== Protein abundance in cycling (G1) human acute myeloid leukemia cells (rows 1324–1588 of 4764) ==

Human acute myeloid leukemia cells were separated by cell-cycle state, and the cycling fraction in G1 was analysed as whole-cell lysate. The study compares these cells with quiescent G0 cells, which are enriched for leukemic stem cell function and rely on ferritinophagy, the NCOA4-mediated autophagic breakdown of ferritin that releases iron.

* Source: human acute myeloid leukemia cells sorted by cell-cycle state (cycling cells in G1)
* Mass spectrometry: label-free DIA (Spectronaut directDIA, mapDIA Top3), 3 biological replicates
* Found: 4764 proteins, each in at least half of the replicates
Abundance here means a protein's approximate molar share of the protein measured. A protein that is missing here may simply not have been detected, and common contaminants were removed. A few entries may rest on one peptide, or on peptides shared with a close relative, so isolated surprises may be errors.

* SYTL1 (Synaptotagmin-like protein 1) — 120 ppm
* USP5 (Ubiquitin carboxyl-terminal hydrolase 5) — 120 ppm
* NRAS (GTPase NRas) — 120 ppm
* TMEM33 (Transmembrane protein 33) — 120 ppm
* NDUFC2 (NADH dehydrogenase [ubiquinone] 1 subunit C2) — 120 ppm
* PPCS (Phosphopantothenate--cysteine ligase) — 120 ppm
* GUSB (Beta-glucuronidase) — 120 ppm
* WRNIP1 (ATPase WRNIP1) — 120 ppm
* MAVS (Mitochondrial antiviral-signaling protein) — 120 ppm
* NDUFS3 (NADH dehydrogenase [ubiquinone] iron-sulfur protein 3, mitochondrial) — 120 ppm
* ETV6 (Transcription factor ETV6) — 120 ppm
* LSM7 (U6 snRNA-associated Sm-like protein LSm7) — 120 ppm
* IPO4 (Importin-4) — 120 ppm
* RFC2 (Replication factor C subunit 2) — 120 ppm
* ECHDC1 (Ethylmalonyl-CoA decarboxylase) — 120 ppm
* RFC5 (Replication factor C subunit 5) — 120 ppm
* SEC23IP (SEC23-interacting protein) — 120 ppm
* BTF3 (Transcription factor BTF3) — 120 ppm
* ARGLU1 (Arginine and glutamate-rich protein 1) — 120 ppm
* SNRNP200 (U5 small nuclear ribonucleoprotein 200 kDa helicase) — 120 ppm
* ARHGAP45 (Rho GTPase-activating protein 45) — 120 ppm
* HINT2 (Adenosine 5'-monophosphoramidase HINT2) — 120 ppm
* DNAJA1 (DnaJ homolog subfamily A member 1) — 120 ppm
* ACTR1A (Alpha-centractin) — 120 ppm
* SRP54 (Signal recognition particle subunit SRP54) — 120 ppm
* PAK1 (Serine/threonine-protein kinase PAK 1) — 120 ppm
* USP14 (Ubiquitin carboxyl-terminal hydrolase 14) — 120 ppm
* MYG1 (MYG1 exonuclease) — 120 ppm
* RUNX1 (Runt-related transcription factor 1) — 120 ppm
* RFC3 (Replication factor C subunit 3) — 120 ppm
* CHD4 (Chromodomain-helicase-DNA-binding protein 4) — 120 ppm
* ZC3H11A (Zinc finger CCCH domain-containing protein 11A) — 120 ppm
* PLCB2 (1-phosphatidylinositol 4,5-bisphosphate phosphodiesterase beta-2) — 120 ppm
* BCAT2 (Branched-chain-amino-acid aminotransferase, mitochondrial) — 120 ppm
* COPE (Coatomer subunit epsilon) — 120 ppm
* NDUFA12 (NADH dehydrogenase [ubiquinone] 1 alpha subcomplex subunit 12) — 110 ppm
* KDM1A (Lysine-specific histone demethylase 1A) — 110 ppm
* RBM22 (Pre-mRNA-splicing factor RBM22) — 110 ppm
* NDUFAB1 (Acyl carrier protein, mitochondrial) — 110 ppm
* RSU1 (Ras suppressor protein 1) — 110 ppm
* VCL (Vinculin) — 110 ppm
* AP2M1 (AP-2 complex subunit mu) — 110 ppm
* RAB27B (Ras-related protein Rab-27B) — 110 ppm
* COPS6 (COP9 signalosome complex subunit 6) — 110 ppm
* CD2AP (CD2-associated protein) — 110 ppm
* COQ8A (Atypical kinase COQ8A, mitochondrial) — 110 ppm
* ADD3 (Gamma-adducin) — 110 ppm
* GORASP2 (Golgi reassembly-stacking protein 2) — 110 ppm
* SEC31A (Protein transport protein Sec31A) — 110 ppm
* DCPS (m7GpppX diphosphatase) — 110 ppm
* CHORDC1 (Cysteine and histidine-rich domain-containing protein 1) — 110 ppm
* ATP5PF (ATP synthase peripheral stalk subunit F6, mitochondrial) — 110 ppm
* HMGCL (Hydroxymethylglutaryl-CoA lyase, mitochondrial) — 110 ppm
* MRPL12 (Large ribosomal subunit protein bL12m) — 110 ppm
* CLIC2 (Chloride intracellular channel protein 2) — 110 ppm
* TRAPPC1 (Trafficking protein particle complex subunit 1) — 110 ppm
* APPL1 (DCC-interacting protein 13-alpha) — 110 ppm
* RELA (Transcription factor p65) — 110 ppm
* DNPH1 (5-hydroxymethyl-dUMP N-hydrolase) — 110 ppm
* RASSF2 (Ras association domain-containing protein 2) — 110 ppm
* RBM10 (RNA-binding protein 10) — 110 ppm
* ILKAP (Integrin-linked kinase-associated serine/threonine phosphatase 2C) — 110 ppm
* SEC13 (Protein SEC13 homolog) — 110 ppm
* MAPKAPK3 (MAP kinase-activated protein kinase 3) — 110 ppm
* RAP1GDS1 (Rap1 GTPase-GDP dissociation stimulator 1) — 110 ppm
* ARL8B (ADP-ribosylation factor-like protein 8B) — 110 ppm
* ALDH16A1 (Aldehyde dehydrogenase family 16 member A1) — 110 ppm
* MAP4 (Microtubule-associated protein 4) — 110 ppm
* ZNF185 (Zinc finger protein 185) — 110 ppm
* AP1B1 (AP-1 complex subunit beta-1) — 110 ppm
* BOLA2 (BolA-like protein 2) — 110 ppm
* CISD2 (CDGSH iron-sulfur domain-containing protein 2) — 110 ppm
* UCHL3 (Ubiquitin carboxyl-terminal hydrolase isozyme L3) — 110 ppm
* LSM14A (Protein LSM14 homolog A) — 110 ppm
* NHERF1 (Na(+)/H(+) exchange regulatory cofactor NHE-RF1) — 110 ppm
* PSME2 (Proteasome activator complex subunit 2) — 110 ppm
* BYSL (Bystin) — 110 ppm
* PMPCB (Mitochondrial-processing peptidase subunit beta) — 110 ppm
* PHYKPL (5-phosphohydroxy-L-lysine phospho-lyase) — 110 ppm
* TTC1 (Tetratricopeptide repeat protein 1) — 110 ppm
* SNX1 (Sorting nexin-1) — 110 ppm
* M6PR (Cation-dependent mannose-6-phosphate receptor) — 110 ppm
* POLDIP3 (Polymerase delta-interacting protein 3) — 110 ppm
* PECAM1 (Platelet endothelial cell adhesion molecule) — 110 ppm
* PTPA (Serine/threonine-protein phosphatase 2A activator) — 110 ppm
* RAP1GAP2 (Rap1 GTPase-activating protein 2) — 110 ppm
* PRPF4 (U4/U6 small nuclear ribonucleoprotein Prp4) — 110 ppm
* UPF1 (Regulator of nonsense transcripts 1) — 110 ppm
* SACM1L (Phosphatidylinositol-3-phosphatase SAC1) — 110 ppm
* STAT1 (Signal transducer and activator of transcription 1-alpha/beta) — 110 ppm
* RAB5C (Ras-related protein Rab-5C) — 110 ppm
* GALNT2 (Polypeptide N-acetylgalactosaminyltransferase 2) — 110 ppm
* DDX6 (Probable ATP-dependent RNA helicase DDX6) — 110 ppm
* FDXR (NADPH:adrenodoxin oxidoreductase, mitochondrial) — 110 ppm
* UBA6 (Ubiquitin-like modifier-activating enzyme 6) — 110 ppm
* BCL2L13 (Bcl-2-like protein 13) — 110 ppm
* SMC3 (Structural maintenance of chromosomes protein 3) — 110 ppm
* ALAD (Delta-aminolevulinic acid dehydratase) — 110 ppm
* NDUFA9 (NADH dehydrogenase [ubiquinone] 1 alpha subcomplex subunit 9, mitochondrial) — 110 ppm
* LPCAT3 (Lysophospholipid acyltransferase 5) — 110 ppm
* LAMTOR3 (Ragulator complex protein LAMTOR3) — 110 ppm
* RPIA (Ribose-5-phosphate isomerase) — 110 ppm
* SKIC2 (Superkiller complex protein 2) — 110 ppm
* EIF2AK2 (Interferon-induced, double-stranded RNA-activated protein kinase) — 110 ppm
* BPNT1 (3'(2'),5'-bisphosphate nucleotidase 1) — 110 ppm
* PRKRA (Interferon-inducible double-stranded RNA-dependent protein kinase activator A) — 110 ppm
* PDCD10 (Programmed cell death protein 10) — 110 ppm
* CD99 (CD99 antigen) — 110 ppm
* CPPED1 (Serine/threonine-protein phosphatase CPPED1) — 110 ppm
* TMCO1 (Calcium load-activated calcium channel) — 110 ppm
* SNRPC (U1 small nuclear ribonucleoprotein C) — 110 ppm
* COPG1 (Coatomer subunit gamma-1) — 110 ppm
* VBP1 (Prefoldin subunit 3) — 110 ppm
* RANGAP1 (Ran GTPase-activating protein 1) — 110 ppm
* NUP88 (Nuclear pore complex protein Nup88) — 110 ppm
* VPS29 (Vacuolar protein sorting-associated protein 29) — 110 ppm
* MRPL11 (Large ribosomal subunit protein uL11m) — 110 ppm
* SH3BP1 (SH3 domain-binding protein 1) — 110 ppm
* MYCBP (c-Myc-binding protein) — 110 ppm
* LARP7 (La-related protein 7) — 110 ppm
* SYNGR2 (Synaptogyrin-2) — 110 ppm
* LYPLA2 (Acyl-protein thioesterase 2) — 110 ppm
* LCP2 (Lymphocyte cytosolic protein 2) — 110 ppm
* DPF2 (Zinc finger protein ubi-d4) — 110 ppm
* EMG1 (Ribosomal RNA small subunit methyltransferase NEP1) — 110 ppm
* SART1 (U4/U6.U5 tri-snRNP-associated protein 1) — 110 ppm
* FMNL1 (Formin-like protein 1) — 110 ppm
* HGH1 (Protein HGH1 homolog) — 110 ppm
* PPM1A (Protein phosphatase 1A) — 110 ppm
* NDUFS4 (NADH dehydrogenase [ubiquinone] iron-sulfur protein 4, mitochondrial) — 110 ppm
* NFIX (Nuclear factor 1 X-type) — 110 ppm
* SCAF8 (SR-related and CTD-associated factor 8) — 110 ppm
* STK26 (Serine/threonine-protein kinase 26) — 110 ppm
* ILK (Scaffold protein ILK) — 110 ppm
* SNW1 (SNW domain-containing protein 1) — 110 ppm
* ATP6V1D (V-type proton ATPase subunit D) — 110 ppm
* MYADM (Myeloid-associated differentiation marker) — 110 ppm
* PYGB (Glycogen phosphorylase, brain form) — 110 ppm
* NUDCD1 (NudC domain-containing protein 1) — 110 ppm
* SCAMP3 (Secretory carrier-associated membrane protein 3) — 110 ppm
* TP53RK (EKC/KEOPS complex subunit TP53RK) — 110 ppm
* PRPF3 (U4/U6 small nuclear ribonucleoprotein Prp3) — 110 ppm
* PRPF6 (Pre-mRNA-processing factor 6) — 100 ppm
* ACAD9 (Complex I assembly factor ACAD9, mitochondrial) — 100 ppm
* DSTN (Destrin) — 100 ppm
* SEPHS1 (Selenide, water dikinase 1) — 100 ppm
* PDCD5 (Programmed cell death protein 5) — 100 ppm
* SAFB (Scaffold attachment factor B1) — 100 ppm
* AIF1 (Allograft inflammatory factor 1) — 100 ppm
* MAPKAPK2 (MAP kinase-activated protein kinase 2) — 100 ppm
* STK10 (Serine/threonine-protein kinase 10) — 100 ppm
* COPB1 (Coatomer subunit beta) — 100 ppm
* SLC3A2 (Amino acid transporter heavy chain SLC3A2) — 100 ppm
* GATAD2A (Transcriptional repressor p66-alpha) — 100 ppm
* MANF (Mesencephalic astrocyte-derived neurotrophic factor) — 100 ppm
* WDR3 (WD repeat-containing protein 3) — 100 ppm
* BASP1 (Brain acid soluble protein 1) — 100 ppm
* MRPS22 (Small ribosomal subunit protein mS22) — 100 ppm
* SON (Protein SON) — 100 ppm
* AP2B1 (AP-2 complex subunit beta) — 100 ppm
* LZTFL1 (Leucine zipper transcription factor-like protein 1) — 100 ppm
* ERAP1 (Endoplasmic reticulum aminopeptidase 1) — 100 ppm
* USO1 (General vesicular transport factor p115) — 100 ppm
* SEC23A (Protein transport protein Sec23A) — 100 ppm
* MEMO1 (Protein MEMO1) — 100 ppm
* PITPNB (Phosphatidylinositol transfer protein beta isoform) — 100 ppm
* TMX3 (Protein disulfide-isomerase TMX3) — 100 ppm
* GDI1 (Rab GDP dissociation inhibitor alpha) — 100 ppm
* EXOSC8 (Exosome complex component RRP43) — 100 ppm
* CNPY3 (Protein canopy homolog 3) — 100 ppm
* SPTLC1 (Serine palmitoyltransferase 1) — 100 ppm
* PPP6R1 (Serine/threonine-protein phosphatase 6 regulatory subunit 1) — 100 ppm
* CASP8 (Caspase-8) — 100 ppm
* THOC6 (THO complex subunit 6) — 100 ppm
* FUBP3 (Far upstream element-binding protein 3) — 100 ppm
* EIF2A (Eukaryotic translation initiation factor 2A) — 100 ppm
* LARP1 (La-related protein 1) — 100 ppm
* CLPP (ATP-dependent Clp protease proteolytic subunit, mitochondrial) — 100 ppm
* PPIL3 (Peptidyl-prolyl cis-trans isomerase-like 3) — 100 ppm
* PRCP (Lysosomal Pro-X carboxypeptidase) — 100 ppm
* MAD2L1 (Mitotic spindle assembly checkpoint protein MAD2A) — 100 ppm
* RUFY1 (RUN and FYVE domain-containing protein 1) — 100 ppm
* NAT10 (RNA cytidine acetyltransferase) — 100 ppm
* FAHD2A (Oxaloacetate tautomerase FAHD2A, mitochondrial) — 100 ppm
* PTPN23 (Tyrosine-protein phosphatase non-receptor type 23) — 100 ppm
* RRBP1 (Ribosome-binding protein 1) — 100 ppm
* GNAI3 (Guanine nucleotide-binding protein G(i) subunit alpha-3) — 100 ppm
* COPS4 (COP9 signalosome complex subunit 4) — 100 ppm
* PMPCA (Mitochondrial-processing peptidase subunit alpha) — 100 ppm
* POLR1C (DNA-directed RNA polymerases I and III subunit RPAC1) — 100 ppm
* KPNA4 (Importin subunit alpha-3) — 100 ppm
* HAT1 (Histone acetyltransferase type B catalytic subunit) — 100 ppm
* PSMB1 (Proteasome subunit beta type-1) — 100 ppm
* TRMT112 (Multifunctional methyltransferase subunit TRM112-like protein) — 100 ppm
* AP1G1 (AP-1 complex subunit gamma-1) — 100 ppm
* ASMTL (Probable bifunctional dTTP/UTP pyrophosphatase/methyltransferase protein) — 100 ppm
* CTSS (Cathepsin S) — 99 ppm
* PRP4K (Serine/threonine-protein kinase PRP4 homolog) — 99 ppm
* TOMM40 (Mitochondrial import receptor subunit TOM40 homolog) — 99 ppm
* AARSD1 (Alanyl-tRNA editing protein Aarsd1) — 99 ppm
* MTDH (Protein LYRIC) — 99 ppm
* DCTD (Deoxycytidylate deaminase) — 99 ppm
* NUDT1 (Oxidized purine nucleoside triphosphate hydrolase) — 99 ppm
* CIAPIN1 (Anamorsin) — 99 ppm
* MYO1F (Unconventional myosin-If) — 99 ppm
* ARHGEF2 (Rho guanine nucleotide exchange factor 2) — 99 ppm
* OSTF1 (Osteoclast-stimulating factor 1) — 99 ppm
* ELAC2 (Zinc phosphodiesterase ELAC protein 2) — 99 ppm
* CMAS (N-acylneuraminate cytidylyltransferase) — 99 ppm
* EIF1AY (Eukaryotic translation initiation factor 1A, Y-chromosomal) — 99 ppm
* PDIA5 (Protein disulfide-isomerase A5) — 99 ppm
* CLINT1 (Clathrin interactor 1) — 98 ppm
* STXBP3 (Syntaxin-binding protein 3) — 98 ppm
* ALDOC (Fructose-bisphosphate aldolase C) — 98 ppm
* FTL (Ferritin light chain) — 98 ppm
* USP10 (Ubiquitin carboxyl-terminal hydrolase 10) — 98 ppm
* DIAPH1 (Protein diaphanous homolog 1) — 98 ppm
* UBXN1 (UBX domain-containing protein 1) — 98 ppm
* COX7A2L (Cytochrome c oxidase subunit 7A2-like, mitochondrial) — 98 ppm
* PTBP3 (Polypyrimidine tract-binding protein 3) — 98 ppm
* RPE (Ribulose-phosphate 3-epimerase) — 98 ppm
* HIBADH (3-hydroxyisobutyrate dehydrogenase, mitochondrial) — 98 ppm
* SLC25A1 (Tricarboxylate transport protein, mitochondrial) — 98 ppm
* BLOC1S1 (Biogenesis of lysosome-related organelles complex 1 subunit 1) — 98 ppm
* ACY1 (Aminoacylase-1) — 98 ppm
* PAK2 (Serine/threonine-protein kinase PAK 2) — 98 ppm
* MAPK3 (Mitogen-activated protein kinase 3) — 98 ppm
* SARDH (Sarcosine dehydrogenase, mitochondrial) — 98 ppm
* DDI2 (Protein DDI1 homolog 2) — 98 ppm
* MRPL38 (Large ribosomal subunit protein mL38) — 98 ppm
* OSBPL8 (Oxysterol-binding protein-related protein 8) — 98 ppm
* CRLF3 (Cytokine receptor-like factor 3) — 97 ppm
* SF1 (Splicing factor 1) — 97 ppm
* PCK2 (Phosphoenolpyruvate carboxykinase [GTP], mitochondrial) — 97 ppm
* NOC2L (Nucleolar complex protein 2 homolog) — 97 ppm
* SLIRP (SRA stem-loop-interacting RNA-binding protein, mitochondrial) — 96 ppm
* DDX18 (ATP-dependent RNA helicase DDX18) — 96 ppm
* TIMM44 (Mitochondrial import inner membrane translocase subunit TIM44) — 96 ppm
* BRD4 (Bromodomain-containing protein 4) — 96 ppm
* IMPDH1 (Inosine-5'-monophosphate dehydrogenase 1) — 96 ppm
* NBN (Nibrin) — 96 ppm
* COPZ1 (Coatomer subunit zeta-1) — 96 ppm
* ACAA1 (3-ketoacyl-CoA thiolase, peroxisomal) — 96 ppm
* MARS1 (Methionine--tRNA ligase, cytoplasmic) — 96 ppm
* IL18 (Interleukin-18) — 96 ppm
* UBQLN1 (Ubiquilin-1) — 96 ppm
* BAG6 (Large proline-rich protein BAG6) — 96 ppm
* GARS1 (Glycine--tRNA ligase) — 96 ppm
* DCAF7 (DDB1- and CUL4-associated factor 7) — 95 ppm
* UFD1 (Ubiquitin recognition factor in ER-associated degradation protein 1) — 95 ppm
* ASAH1 (Acid ceramidase) — 95 ppm
* EXOSC10 (Exosome complex component 10) — 95 ppm
* CSTF1 (Cleavage stimulation factor subunit 1) — 95 ppm
* METAP1 (Methionine aminopeptidase 1) — 95 ppm
* NUDT3 (Diphosphoinositol polyphosphate phosphohydrolase 1) — 95 ppm
* TSG101 (Tumor susceptibility gene 101 protein) — 95 ppm
* LYZ (Lysozyme C) — 95 ppm
* RPL37A (Large ribosomal subunit protein eL43) — 95 ppm
* CPT2 (Carnitine O-palmitoyltransferase 2, mitochondrial) — 95 ppm
* SH3GLB2 (Endophilin-B2) — 95 ppm
* MOB1B/MOB1A (MOB kinase activator 1B) — 95 ppm
* DNAJA2 (DnaJ homolog subfamily A member 2) — 95 ppm
* HOXA10 (Homeobox protein Hox-A10) — 95 ppm
* S100A6 (Protein S100-A6) — 95 ppm
* DNAJB11 (DnaJ homolog subfamily B member 11) — 94 ppm